**UGP1 – UTP--glucose-1-phosphate uridylyltransferase, Gossypium hirsutum [D2D2Z0]**

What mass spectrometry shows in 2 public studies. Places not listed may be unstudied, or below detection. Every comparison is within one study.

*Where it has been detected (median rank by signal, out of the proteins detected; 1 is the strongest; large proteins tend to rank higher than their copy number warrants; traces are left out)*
mature pollen  no. 12 of 4400 (1 study)
pollen, binucleate microspore stage  no. 35 of 4500 (1 study)
pollen  no. 49 of 810 (1 study)
pollen, tetrad stage  no. 440 of 4400 (1 study)
anther  no. 670 of 3100 (1 study)